NP_001026711.1 (ubiquitin-conjugating enzyme E2 K) in Gallus gallus

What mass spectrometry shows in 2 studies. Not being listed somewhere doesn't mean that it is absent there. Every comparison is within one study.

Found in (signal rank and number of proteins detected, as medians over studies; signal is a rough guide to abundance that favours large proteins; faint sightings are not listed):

* egg tooth  rank 430 of 1400 (1 study)
* upper beak epithelium  rank 500 of 1500 (1 study)
* DF-1 cells (Gallus gallus with Infectious bursal disease virus)  rank 1100 of 2900 (1 study)
* DF-1 cells  rank 1100 of 2800 (1 study)